## Plppr3 Phospholipid phosphatase-related protein type 3 in Rattus norvegicus

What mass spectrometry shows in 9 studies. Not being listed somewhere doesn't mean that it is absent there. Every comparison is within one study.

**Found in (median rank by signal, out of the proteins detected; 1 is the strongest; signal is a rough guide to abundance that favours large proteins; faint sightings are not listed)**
• nucleus accumbens; rank 1300 of 5900 (2 studies, 1000 to 1500)
• cortical neurons; rank 1600 of 4700 (1 study)
• medial amygdala; rank 2000 of 4500 (1 study)
• lateral septum; rank 2000 of 3800 (1 study)
• spinal cord; rank 3000 of 6000 (2 studies, 2100 to 3900)
• hippocampus; rank 3600 of 8500 (2 studies, 3000 to 4200)